# Serine/threonine-protein kinase STE11 (STE11) in Saccharomyces cerevisiae [P23561]

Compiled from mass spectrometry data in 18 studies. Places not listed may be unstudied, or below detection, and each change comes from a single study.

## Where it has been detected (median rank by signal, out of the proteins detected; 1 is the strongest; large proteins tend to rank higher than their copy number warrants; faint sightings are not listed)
• cultured cells | no. 1900 of 3900 (15 studies, middle half 1600 to 2400)

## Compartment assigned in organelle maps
• cytosol | yeast cells

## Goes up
• tunicamycin (4 h) vs untreated, in wild-type Saccharomyces cerevisiae cells grown in SCD medium: 2.4× (n=4)
• Hsf1 depletion with Msn2/Msn4 deletion vs control strain, at 37 °C for 30 min, in Saccharomyces cerevisiae anchor-away strain cells: 2.5× (n=3)
• 8 mM DTT (2 h) vs untreated, in whole-cell homogenate of Saccharomyces cerevisiae (strain SSY122) cells grown in SCD medium: 3.2× (n=3)
• 2 ug/ml tunicamycin (3 h) vs untreated, in whole-cell homogenate of Saccharomyces cerevisiae (strain SSY122) cells grown in SCD medium: 2.7× (n=3)

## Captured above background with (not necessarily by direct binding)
• GFP-Sgt1 pull-down vs GFP alone, at 30 °C, in anti-GFP pull-downs from Saccharomyces cerevisiae cells expressing GFP or GFP-Sgt1: 2.1× (n=4)
• GFP-Sgt1 pull-down vs GFP alone, after heat shock at 42 °C for 30 min, in anti-GFP pull-downs from Saccharomyces cerevisiae cells expressing GFP or GFP-Sgt1: 2.1× (n=4)